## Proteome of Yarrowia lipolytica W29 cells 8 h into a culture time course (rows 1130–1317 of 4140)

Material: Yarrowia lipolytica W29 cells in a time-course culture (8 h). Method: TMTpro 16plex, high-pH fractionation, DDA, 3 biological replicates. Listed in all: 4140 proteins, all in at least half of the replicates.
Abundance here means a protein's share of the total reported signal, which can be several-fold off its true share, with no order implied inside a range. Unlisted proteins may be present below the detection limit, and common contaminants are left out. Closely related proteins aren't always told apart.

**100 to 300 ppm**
Note:Similar to ADK2 GTP:AMP phosphotransferase, mitochondrial (Saccharomyces cerevisiae) (ADK2); Note:Similar to ARP4 Actin-related protein 4 (Yarrowia lipolytica (strain CLIB 122 / E 150)) (ARP4); Note:Similar to ATP19 ATP synthase subunit K, mitochondrial (Yarrowia lipolytica (strain CLIB 122 / E 150)) (ATP19); Note:Similar to EFM7 Protein N-terminal and lysine N-methyltransferase EFM7 (Yarrowia lipolytica (strain CLIB 122 / E 150)) (EFM7); Note:Similar to ERB1 Ribosome biogenesis protein ERB1 (Yarrowia lipolytica (strain CLIB 122 / E 150)) (ERB1); Note:Similar to ERV25 Endoplasmic reticulum vesicle protein 25 (Yarrowia lipolytica (strain CLIB 122 / E 150)) (ERV25); Note:Similar to FYV4 Small ribosomal subunit protein mS41 (Yarrowia lipolytica (strain CLIB 122 / E 150)) (FYV4); Note:Similar to HEM3 Porphobilinogen deaminase (Yarrowia lipolytica (strain CLIB 122 / E 150)) (HEM3); Note:Similar to MRPS9 Small ribosomal subunit protein uS9m (Yarrowia lipolytica (strain CLIB 122 / E 150)) (MRPS9); nucm; nuim; Note:Similar to SNU13 13 kDa ribonucleoprotein-associated protein (Yarrowia lipolytica (strain CLIB 122 / E 150)) (SNU13); Note:Similar to srpa-72 Signal recognition particle subunit SRP72 (Caenorhabditis elegans) (srp72); Note:Similar to THI4 Thiamine thiazole synthase (Yarrowia lipolytica (strain CLIB 122 / E 150)) (THI4); Note:Similar to TIM11 ATP synthase subunit e, mitochondrial (Yarrowia lipolytica (strain CLIB 122 / E 150)) (TIM11); Note:Similar to TIM50 Mitochondrial import inner membrane translocase subunit TIM50 (Yarrowia lipolytica (strain CLIB 122 / E 150)) (TIM50).
Note:Similar to TRM82 tRNA (guanine-N(7)-)-methyltransferase non-catalytic subunit TRM82 (Yarrowia lipolytica (strain CLIB 122 / E 150)) (TRM82); Note:Protein of unknown function (YALI_ATCC20460_A000150.1); Note:Similar to YKR070W Mitochondrial hydrolase YKR070W (Saccharomyces cerevisiae (strain ATCC 204508 / S288c)) (YALI_ATCC20460_A000400.1); Note:Similar to arc2 Actin-related protein 2/3 complex subunit 2 (Schizosaccharomyces pombe (strain 972 / ATCC 24843)) (YALI_ATCC20460_A001090.1); Note:Similar to ABZ1 Aminodeoxychorismate synthase (Saccharomyces cerevisiae (strain ATCC 204508 / S288c)) (YALI_ATCC20460_A001750.1); Note:Similar to yfcG Disulfide-bond oxidoreductase YfcG (Escherichia coli (strain K12)) (YALI_ATCC20460_A002060.1); Note:Similar to TOM20 Mitochondrial import receptor subunit TOM20 (Saccharomyces cerevisiae (strain ATCC 204508 / S288c)) (YALI_ATCC20460_A002180.1); Note:Similar to MRPS35 Small ribosomal subunit protein mS45 (Saccharomyces cerevisiae (strain ATCC 204508 / S288c)) (YALI_ATCC20460_A004120.1); Note:Similar to tpr1 Tetratricopeptide repeat protein 1 (Schizosaccharomyces pombe (strain 972 / ATCC 24843)) (YALI_ATCC20460_A004740.1); Note:Similar to TOS1 Probable circularly permuted 1,3-beta-glucanase TOS1 (Saccharomyces cerevisiae (strain ATCC 204508 / S288c)) (YALI_ATCC20460_A005470.1); Note:Similar to MEX67 mRNA export factor MEX67 (Candida albicans (strain SC5314 / ATCC MYA-2876)) (YALI_ATCC20460_A005530.1); Note:Similar to mal3 Microtubule integrity protein mal3 (Schizosaccharomyces pombe (strain 972 / ATCC 24843)) (YALI_ATCC20460_A005610.1); Note:Similar to RPN12 26S proteasome regulatory subunit RPN12 (Saccharomyces cerevisiae (strain ATCC 204508 / S288c)) (YALI_ATCC20460_A005760.1); Note:Similar to SPCC16C4.16c Uncharacterized protein C16C4.16c (Schizosaccharomyces pombe (strain 972 / ATCC 24843)) (YALI_ATCC20460_A006260.1); Note:Protein of unknown function (YALI_ATCC20460_A006540.1); Note:Similar to PMP47B Peroxisomal membrane protein PMP47B (Candida boidinii) (YALI_ATCC20460_A006730.1).
Note:Similar to SPBC1709.19c NifU-like protein C1709.19c (Schizosaccharomyces pombe (strain 972 / ATCC 24843)) (YALI_ATCC20460_B000080.1); YALI_ATCC20460_B000190.1; Note:Similar to CPY1 Carboxypeptidase Y (Candida albicans) (YALI_ATCC20460_B000550.1); Note:Similar to abcC ABC multidrug transporter C (Aspergillus fumigatus (strain ATCC MYA-4609 / CBS 101355 / FGSC A1100 / Af293)) (YALI_ATCC20460_B001000.1); Note:Similar to AFG3 Mitochondrial inner membrane m-AAA protease component YTA10 (Saccharomyces cerevisiae (strain ATCC 204508 / S288c)) (YALI_ATCC20460_B001020.1); Note:Similar to PHO88 SRP-independent targeting protein 3 (Saccharomyces cerevisiae (strain ATCC 204508 / S288c)) (YALI_ATCC20460_B001730.1); Note:Similar to mrpl24 Large ribosomal subunit protein bL28m (Schizosaccharomyces pombe (strain 972 / ATCC 24843)) (YALI_ATCC20460_B003070.1); Note:Similar to BRX1 Ribosome biogenesis protein BRX1 (Saccharomyces cerevisiae (strain ATCC 204508 / S288c)) (YALI_ATCC20460_B004640.1); Note:Similar to MNN9 Mannan polymerase complex subunit MNN9 (Candida albicans (strain SC5314 / ATCC MYA-2876)) (YALI_ATCC20460_B004910.1); Note:Similar to RBG2 Ribosome-interacting GTPase 2 (Saccharomyces cerevisiae (strain ATCC 204508 / S288c)) (YALI_ATCC20460_B005080.1); Note:Similar to SPAC17A5.08 Uncharacterized membrane protein C17A5.08 (Schizosaccharomyces pombe (strain 972 / ATCC 24843)) (YALI_ATCC20460_B005450.1); Note:Similar to PRE2 Proteasome subunit beta type-5 (Saccharomyces cerevisiae (strain ATCC 204508 / S288c)) (YALI_ATCC20460_B006050.1); Note:Similar to crf2 Probable glycosidase crf2 (Aspergillus fumigatus (strain ATCC MYA-4609 / CBS 101355 / FGSC A1100 / Af293)) (YALI_ATCC20460_B006190.1); Note:Similar to tif225 Translation initiation factor eIF2B subunit epsilon (Schizosaccharomyces pombe (strain 972 / ATCC 24843)) (YALI_ATCC20460_B006280.1); Note:Similar to RUD3 GRIP domain-containing protein RUD3 (Saccharomyces cerevisiae (strain ATCC 204508 / S288c)) (YALI_ATCC20460_B007560.1); Note:Similar to PAL1 Protein PAL1 (Saccharomyces cerevisiae (strain ATCC 204508 / S288c)) (YALI_ATCC20460_B008120.1).
Note:Similar to ARC18 Actin-related protein 2/3 complex subunit 3 (Saccharomyces cerevisiae (strain ATCC 204508 / S288c)) (YALI_ATCC20460_B008160.1); Note:Similar to btcD Alpha-ketoglutarate-dependent dioxygenase btcD (Neocamarosporium betae) (YALI_ATCC20460_B008740.1); Note:Similar to poxM Cytochrome P450 monooxygenase poxM (Penicillium oxalicum (strain 114-2 / CGMCC 5302)) (YALI_ATCC20460_B008880.1); Note:Similar to hmgX L-tyrosine degradation gene cluster protein hmgX (Aspergillus fumigatus (strain ATCC MYA-4609 / CBS 101355 / FGSC A1100 / Af293)) (YALI_ATCC20460_B008900.1); Note:Similar to CBG21705 Translation machinery-associated protein 7 homolog (Caenorhabditis briggsae) (YALI_ATCC20460_B008980.1); Note:Similar to SPBC1718.04 Uncharacterized acyltransferase C1718.04 (Schizosaccharomyces pombe (strain 972 / ATCC 24843)) (YALI_ATCC20460_C000060.1); Note:Similar to RIB5 Riboflavin synthase (Meyerozyma guilliermondii (strain ATCC 6260 / CBS 566 / DSM 6381 / JCM 1539 / NBRC 10279 / NRRL Y-324)) (YALI_ATCC20460_C000470.1); Note:Similar to CRC1 Mitochondrial carnitine carrier (Saccharomyces cerevisiae (strain ATCC 204508 / S288c)) (YALI_ATCC20460_C000900.1); Note:Protein of unknown function (YALI_ATCC20460_C000980.1); Note:Protein of unknown function (YALI_ATCC20460_C001580.1); Note:Similar to SPBC1703.13c Probable mitochondrial phosphate carrier protein (Schizosaccharomyces pombe (strain 972 / ATCC 24843)) (YALI_ATCC20460_C002220.1); Note:Similar to PCYT2 Ethanolamine-phosphate cytidylyltransferase (Bos taurus) (YALI_ATCC20460_C002480.1); Note:Similar to MCM1 Transcription factor of morphogenesis MCM1 (Candida albicans (strain SC5314 / ATCC MYA-2876)) (YALI_ATCC20460_C002700.1); Note:Protein of unknown function (YALI_ATCC20460_C003030.1); Note:Similar to AAE7 Acetate/butyrate--CoA ligase AAE7, peroxisomal (Arabidopsis thaliana) (YALI_ATCC20460_C003820.1); Note:Similar to PGUG_00921 Trimethyllysine dioxygenase (Meyerozyma guilliermondii (strain ATCC 6260 / CBS 566 / DSM 6381 / JCM 1539 / NBRC 10279 / NRRL Y-324)) (YALI_ATCC20460_C004310.1).
Note:Protein of unknown function (YALI_ATCC20460_C004510.1); Note:Similar to rsc7 Chromatin structure-remodeling complex subunit rsc7 (Schizosaccharomyces pombe (strain 972 / ATCC 24843)) (YALI_ATCC20460_C004970.1); Note:Protein of unknown function (YALI_ATCC20460_C005280.1); Note:Similar to PEX1 Peroxisomal ATPase PEX1 (Arthrobotrys oligospora (strain ATCC 24927 / CBS 115.81 / DSM 1491)) (YALI_ATCC20460_C006000.1); Note:Protein of unknown function (YALI_ATCC20460_C006030.1); Note:Similar to MRPL28 Large ribosomal subunit protein mL40 (Saccharomyces cerevisiae (strain ATCC 204508 / S288c)) (YALI_ATCC20460_C006350.1); Note:Similar to nudC Nuclear movement protein nudC (Emericella nidulans (strain FGSC A4 / ATCC 38163 / CBS 112.46 / NRRL 194 / M139)) (YALI_ATCC20460_C006420.1); Note:Similar to sed5 Integral membrane protein sed5 (Schizosaccharomyces pombe (strain 972 / ATCC 24843)) (YALI_ATCC20460_C006480.1); Note:Protein of unknown function (YALI_ATCC20460_C007200.1); Note:Protein of unknown function (YALI_ATCC20460_C007250.1); Note:Similar to CTR1 Copper transport protein CTR1 (Candida albicans (strain SC5314 / ATCC MYA-2876)) (YALI_ATCC20460_C007720.1); Note:Similar to ESD S-formylglutathione hydrolase (Homo sapiens) (YALI_ATCC20460_C007780.1); Note:Similar to YDL086W Putative carboxymethylenebutenolidase (Saccharomyces cerevisiae (strain ATCC 204508 / S288c)) (YALI_ATCC20460_C007820.1); Note:Similar to MHO1 MEMO1 family protein MHO1 (Saccharomyces cerevisiae (strain ATCC 204508 / S288c)) (YALI_ATCC20460_C008140.1); Note:Protein of unknown function (YALI_ATCC20460_C008170.1); Note:Similar to NIC96 Nucleoporin NIC96 (Saccharomyces cerevisiae (strain ATCC 204508 / S288c)) (YALI_ATCC20460_C008390.1).
Note:Similar to ARB_01379 ABC transporter G family member ARB_01379 (Arthroderma benhamiae (strain ATCC MYA-4681 / CBS 112371)) (YALI_ATCC20460_C009010.1); Note:Similar to SPBC11G11.07 Uncharacterized protein C11G11.07 (Schizosaccharomyces pombe (strain 972 / ATCC 24843)) (YALI_ATCC20460_D000470.1); Note:Similar to OYE2 NADPH dehydrogenase 2 (Saccharomyces cerevisiae (strain ATCC 204508 / S288c)) (YALI_ATCC20460_D000520.1); YALI_ATCC20460_D000830.1; Note:Similar to GSF2 Glucose-signaling factor 2 (Saccharomyces cerevisiae (strain ATCC 204508 / S288c)) (YALI_ATCC20460_D001110.1); Note:Similar to NUC1 Mitochondrial nuclease (Saccharomyces cerevisiae (strain ATCC 204508 / S288c)) (YALI_ATCC20460_D002030.1); Note:Similar to bun107 UBP9-binding protein bun107 (Schizosaccharomyces pombe (strain 972 / ATCC 24843)) (YALI_ATCC20460_D002570.1); Note:Similar to tim13 Mitochondrial import inner membrane translocase subunit tim13 (Schizosaccharomyces pombe (strain 972 / ATCC 24843)) (YALI_ATCC20460_D002790.1); Note:Similar to BOI2 BEM1-interacting protein 2 (Saccharomyces cerevisiae (strain ATCC 204508 / S288c)) (YALI_ATCC20460_D003110.1); Note:Similar to IMO32 Probable alcohol acetyltransferase (Saccharomyces cerevisiae (strain ATCC 204508 / S288c)) (YALI_ATCC20460_D003440.1); Note:Similar to RPN5 26S proteasome regulatory subunit RPN5 (Saccharomyces cerevisiae (strain ATCC 204508 / S288c)) (YALI_ATCC20460_D004110.1); Note:Protein of unknown function (YALI_ATCC20460_D004380.1); Note:Protein of unknown function (YALI_ATCC20460_D004400.1); Note:Similar to ATP17 ATP synthase subunit f, mitochondrial (Yarrowia lipolytica (strain CLIB 122 / E 150)) (YALI_ATCC20460_D004890.1); Note:Similar to MTR4 ATP-dependent RNA helicase DOB1 (Saccharomyces cerevisiae (strain ATCC 204508 / S288c)) (YALI_ATCC20460_D005050.1); Note:Similar to LYRM4 LYR motif-containing protein 4 (Bos taurus) (YALI_ATCC20460_D005070.1).
Note:Similar to MRPL1 Large ribosomal subunit protein uL1m (Saccharomyces cerevisiae (strain ATCC 204508 / S288c)) (YALI_ATCC20460_D005300.1); Note:Similar to GET4 Golgi to ER traffic protein 4 (Saccharomyces cerevisiae (strain ATCC 204508 / S288c)) (YALI_ATCC20460_D005840.1); Note:Similar to srbA Transcription regulator srbA precursor (Aspergillus fumigatus (strain ATCC MYA-4609 / CBS 101355 / FGSC A1100 / Af293)) (YALI_ATCC20460_D006210.1); Note:Similar to SPAC167.05 Uncharacterized protein C167.05 (Schizosaccharomyces pombe (strain 972 / ATCC 24843)) (YALI_ATCC20460_D006320.1); Note:Protein of unknown function (YALI_ATCC20460_D006420.1); Note:Similar to MNS1 Mannosyl-oligosaccharide 1,2-alpha-mannosidase (Candida albicans) (YALI_ATCC20460_D007060.1); Note:Similar to nduf-6 Probable NADH dehydrogenase [ubiquinone] iron-sulfur protein 6, mitochondrial (Caenorhabditis elegans) (YALI_ATCC20460_D007770.1); Note:Similar to SPAC9G1.10c Probable inositol polyphosphate 5-phosphatase C9G1.10c (Schizosaccharomyces pombe (strain 972 / ATCC 24843)) (YALI_ATCC20460_D008090.1); Note:Similar to sly1 Protein sly1 (Schizosaccharomyces pombe (strain 972 / ATCC 24843)) (YALI_ATCC20460_D008350.1); Note:Similar to ATP16 ATP synthase subunit delta, mitochondrial (Yarrowia lipolytica (strain CLIB 122 / E 150)) (YALI_ATCC20460_D008960.1); Note:Similar to HMG-box protein STE11 (Pneumocystis carinii) (YALI_ATCC20460_D009240.1); Note:Protein of unknown function (YALI_ATCC20460_D009300.1); Note:Similar to sim3 NASP-related protein sim3 (Schizosaccharomyces pombe (strain 972 / ATCC 24843)) (YALI_ATCC20460_D009620.1); Note:Similar to bob1 Probable prefoldin subunit 5 (Schizosaccharomyces pombe (strain 972 / ATCC 24843)) (YALI_ATCC20460_D010570.1); Note:Protein of unknown function (YALI_ATCC20460_E000730.1); Note:Similar to RIB1 GTP cyclohydrolase-2 (Meyerozyma guilliermondii (strain ATCC 6260 / CBS 566 / DSM 6381 / JCM 1539 / NBRC 10279 / NRRL Y-324)) (YALI_ATCC20460_E001080.1).
Note:Similar to ISW2 ISWI chromatin-remodeling complex ATPase ISW2 (Candida albicans (strain SC5314 / ATCC MYA-2876)) (YALI_ATCC20460_E001100.1); YALI_ATCC20460_E001440.1; Note:Similar to SPBC582.10c Uncharacterized ATP-dependent helicase C582.10c (Schizosaccharomyces pombe (strain 972 / ATCC 24843)) (YALI_ATCC20460_E001870.1); Note:Similar to SPBP8B7.18c Putative hydroxymethylpyrimidine/phosphomethylpyrimidine kinase 2 (Schizosaccharomyces pombe (strain 972 / ATCC 24843)) (YALI_ATCC20460_E001900.1); Note:Similar to mpaH Type I acyl-CoA thioesterase mpaH (Penicillium roqueforti (strain FM164)) (YALI_ATCC20460_E002630.1); Note:Similar to rpn9 Probable 26S proteasome regulatory subunit rpn9 (Schizosaccharomyces pombe (strain 972 / ATCC 24843)) (YALI_ATCC20460_E003140.1); Note:Similar to vma13 V-type proton ATPase subunit H (Schizosaccharomyces pombe (strain 972 / ATCC 24843)) (YALI_ATCC20460_E003640.1); Note:Similar to PEX14 Peroxisomal membrane protein PEX14 (Pichia angusta) (YALI_ATCC20460_E003920.1); Note:Similar to MRP20 Large ribosomal subunit protein uL23m (Saccharomyces cerevisiae (strain ATCC 204508 / S288c)) (YALI_ATCC20460_E005160.1); Note:Similar to psm1 Structural maintenance of chromosomes protein 1 (Schizosaccharomyces pombe (strain 972 / ATCC 24843)) (YALI_ATCC20460_E006440.1); Note:Protein of unknown function (YALI_ATCC20460_E006930.1); YALI_ATCC20460_E007100.1; Note:Similar to CDC11 Cell division control protein 11 (Saccharomyces cerevisiae (strain ATCC 204508 / S288c)) (YALI_ATCC20460_E007280.1); YALI_ATCC20460_E007830.1; Note:Similar to DOT5 Peroxiredoxin DOT5 (Saccharomyces cerevisiae (strain ATCC 204508 / S288c)) (YALI_ATCC20460_E008000.1); Note:Similar to CYB2 L-lactate dehydrogenase (cytochrome) (Wickerhamomyces anomalus) (YALI_ATCC20460_E008730.1).
Note:Similar to rng3 Ring assembly protein 3 (Schizosaccharomyces pombe (strain 972 / ATCC 24843)) (YALI_ATCC20460_E008900.1); Note:Protein of unknown function (YALI_ATCC20460_E009760.1); Note:Similar to RPC40 DNA-directed RNA polymerases I and III subunit RPAC1 (Saccharomyces cerevisiae (strain ATCC 204508 / S288c)) (YALI_ATCC20460_E009840.1); Note:Similar to GLO1 Glyoxalase I (Saccharomyces cerevisiae (strain ATCC 204508 / S288c)) (YALI_ATCC20460_E009890.1); Note:Similar to F46B6.12 UPF0587 protein F46B6.12 (Caenorhabditis elegans) (YALI_ATCC20460_E010210.1); Note:Similar to YET3 Endoplasmic reticulum transmembrane protein 3 (Saccharomyces cerevisiae (strain ATCC 204508 / S288c)) (YALI_ATCC20460_E010600.1); Note:Similar to YALI0E26851g Eukaryotic translation initiation factor 3 subunit F (Yarrowia lipolytica (strain CLIB 122 / E 150)) (YALI_ATCC20460_E010930.1); Note:Protein of unknown function (YALI_ATCC20460_E011240.1); Note:Similar to SPAC3H8.02 CRAL-TRIO domain-containing protein C3H8.02 (Schizosaccharomyces pombe (strain 972 / ATCC 24843)) (YALI_ATCC20460_E011480.1); Note:Similar to alp14 Spindle pole body component alp14 (Schizosaccharomyces pombe (strain 972 / ATCC 24843)) (YALI_ATCC20460_E011520.1); Note:Protein of unknown function (YALI_ATCC20460_E011610.1); Note:Protein of unknown function (YALI_ATCC20460_E011680.1); Note:Similar to pho2 4-nitrophenylphosphatase (Schizosaccharomyces pombe (strain 972 / ATCC 24843)) (YALI_ATCC20460_E011760.1); Note:Similar to UTP10 U3 small nucleolar RNA-associated protein 10 (Yarrowia lipolytica (strain CLIB 122 / E 150)) (YALI_ATCC20460_E012050.1); Note:Similar to MMS2 Ubiquitin-conjugating enzyme variant MMS2 (Saccharomyces cerevisiae (strain ATCC 204508 / S288c)) (YALI_ATCC20460_E012090.1); Note:Similar to gcs1 Glutamate--cysteine ligase (Schizosaccharomyces pombe (strain 972 / ATCC 24843)) (YALI_ATCC20460_E012290.1).
Note:Similar to rhb1 GTP-binding protein rhb1 (Schizosaccharomyces pombe (strain 972 / ATCC 24843)) (YALI_ATCC20460_E012620.1); Note:Protein of unknown function (YALI_ATCC20460_E012780.1); Note:Similar to txl1 Thioredoxin-like protein 1 (Schizosaccharomyces pombe (strain 972 / ATCC 24843)) (YALI_ATCC20460_E012960.1); Note:Similar to RPL22A Large ribosomal subunit protein eL22A (Saccharomyces cerevisiae (strain ATCC 204508 / S288c)) (YALI_ATCC20460_E013230.1); Note:Similar to PRE4 Proteasome subunit beta type-7 (Saccharomyces cerevisiae (strain ATCC 204508 / S288c)) (YALI_ATCC20460_E013380.1); Note:Similar to SFC1 Succinate/fumarate mitochondrial transporter (Saccharomyces cerevisiae (strain ATCC 204508 / S288c)) (YALI_ATCC20460_E014320.1); Note:Similar to SPCC550.07 Putative amidase C550.07 (Schizosaccharomyces pombe (strain 972 / ATCC 24843)) (YALI_ATCC20460_E014360.1); Note:Protein of unknown function (YALI_ATCC20460_F001770.1); Note:Similar to MCM4 DNA replication licensing factor MCM4 (Saccharomyces cerevisiae (strain ATCC 204508 / S288c)) (YALI_ATCC20460_F002130.1); Note:Similar to SNX3 Sorting nexin-3 (Yarrowia lipolytica (strain CLIB 122 / E 150)) (YALI_ATCC20460_F002350.1); Note:Similar to VPS13 Intermembrane lipid transfer protein VPS13 (Chaetomium thermophilum (strain DSM 1495 / CBS 144.50 / IMI 039719)) (YALI_ATCC20460_F002990.2); Note:Similar to SMT3 Ubiquitin-like protein SMT3 (Saccharomyces cerevisiae (strain ATCC 204508 / S288c)) (YALI_ATCC20460_F003010.1); Note:Similar to YCR051W Ankyrin repeat-containing protein YCR051W (Saccharomyces cerevisiae (strain ATCC 204508 / S288c)) (YALI_ATCC20460_F004580.1); Note:Similar to TRM10 tRNA (guanine(9)-N1)-methyltransferase (Yarrowia lipolytica (strain CLIB 122 / E 150)) (YALI_ATCC20460_F005370.1); Note:Similar to MRP4 Small ribosomal subunit protein uS2m (Saccharomyces cerevisiae (strain ATCC 204508 / S288c)) (YALI_ATCC20460_F005450.1); Note:Similar to cys-17 Cysteine synthase 1 (Neurospora crassa (strain ATCC 24698 / 74-OR23-1A / CBS 708.71 / DSM 1257 / FGSC 987)) (YALI_ATCC20460_F005880.1).
Note:Similar to PSE1 Importin subunit beta-3 (Saccharomyces cerevisiae (strain ATCC 204508 / S288c)) (YALI_ATCC20460_F006120.1); Note:Similar to PRE3 Proteasome subunit beta type-1 (Saccharomyces cerevisiae (strain ATCC 204508 / S288c)) (YALI_ATCC20460_F006250.1); Note:Similar to ZRT101 Zinc-regulated transporter 1 (Candida albicans (strain SC5314 / ATCC MYA-2876)) (YALI_ATCC20460_F006450.1); Note:Similar to TAN1 tRNA acetyltransferase TAN1 (Saccharomyces cerevisiae (strain ATCC 204508 / S288c)) (YALI_ATCC20460_F006740.1); Note:Similar to VMA6 V-type proton ATPase subunit d (Saccharomyces cerevisiae (strain ATCC 204508 / S288c)) (YALI_ATCC20460_F006760.1); Note:Similar to PHO8 Repressible alkaline phosphatase (Saccharomyces cerevisiae (strain ATCC 204508 / S288c)) (YALI_ATCC20460_F006950.1); Note:Protein of unknown function (YALI_ATCC20460_F007060.1); Note:Similar to MIX17 Mitochondrial intermembrane space cysteine motif-containing protein MIX17 (Saccharomyces cerevisiae (strain ATCC 204508 / S288c)) (YALI_ATCC20460_F007160.1); Note:Similar to RHO3 GTP-binding protein RHO3 (Eremothecium gossypii (strain ATCC 10895 / CBS 109.51 / FGSC 9923 / NRRL Y-1056)) (YALI_ATCC20460_F007180.1); Note:Similar to PUF6 Pumilio homology domain family member 6 (Saccharomyces cerevisiae (strain ATCC 204508 / S288c)) (YALI_ATCC20460_F007220.1); Note:Protein of unknown function (YALI_ATCC20460_F007670.1); Note:Similar to MYCTH_2316753 ADP/ATP translocase (Thermothelomyces thermophilus (strain ATCC 42464 / BCRC 31852 / DSM 1799)) (YALI_ATCC20460_F008300.1); Note:Similar to TCD2 tRNA threonylcarbamoyladenosine dehydratase 2 (Saccharomyces cerevisiae (strain ATCC 204508 / S288c)) (YALI_ATCC20460_F008340.1); Note:Similar to mcm3 DNA replication licensing factor mcm3 (Schizosaccharomyces pombe (strain 972 / ATCC 24843)) (YALI_ATCC20460_F009290.1); Note:Similar to YER010C 4-hydroxy-4-methyl-2-oxoglutarate aldolase (Saccharomyces cerevisiae (strain ATCC 204508 / S288c)) (YALI_ATCC20460_F009400.1); Note:Similar to GCDH Glutaryl-CoA dehydrogenase, mitochondrial (Bos taurus) (YALI_ATCC20460_F010000.1).
Note:Similar to SRP14 Signal recognition particle subunit SRP14 (Saccharomyces cerevisiae (strain ATCC 204508 / S288c)) (YALI_ATCC20460_F010100.1); Note:Similar to PRS3 Ribose-phosphate pyrophosphokinase 3 (Saccharomyces cerevisiae (strain ATCC 204508 / S288c)) (YALI_ATCC20460_F010520.1); Note:Similar to STE23 A-factor-processing enzyme (Saccharomyces cerevisiae (strain ATCC 204508 / S288c)) (YALI_ATCC20460_F010540.1); Note:Similar to YKL069W Free methionine-R-sulfoxide reductase (Saccharomyces cerevisiae (strain ATCC 204508 / S288c)) (YALI_ATCC20460_F010590.1); Note:Protein of unknown function (YALI_ATCC20460_F010700.1); Note:Similar to CTP1 Tricarboxylate transport protein (Saccharomyces cerevisiae (strain ATCC 204508 / S288c)) (YALI_ATCC20460_F011040.1); Note:Similar to RPN11 26S proteasome regulatory subunit RPN11 (Candida glabrata (strain ATCC 2001 / BCRC 20586 / JCM 3761 / NBRC 0622 / NRRL Y-65 / CBS 138)) (YALI_ATCC20460_F011080.1); Note:Similar to hapE 4-hydroxyacetophenone monooxygenase (Pseudomonas fluorescens) (YALI_ATCC20460_F011310.1); Note:Similar to AN1769 3'(2'),5'-bisphosphate nucleotidase (Emericella nidulans (strain FGSC A4 / ATCC 38163 / CBS 112.46 / NRRL 194 / M139)) (YALI_ATCC20460_F011610.1); Note:Similar to SPAC4H3.07c Putative thiosulfate sulfurtransferase, mitochondrial (Schizosaccharomyces pombe (strain 972 / ATCC 24843)) (YALI_ATCC20460_F012250.1); Note:Similar to RSC9 Chromatin structure-remodeling complex subunit RSC9 (Saccharomyces cerevisiae (strain ATCC 204508 / S288c)) (YALI_ATCC20460_F012360.1); Note:Similar to mrt4 Ribosome assembly factor mrt4 (Neurospora crassa (strain ATCC 24698 / 74-OR23-1A / CBS 708.71 / DSM 1257 / FGSC 987)) (YALI_ATCC20460_F013000.1).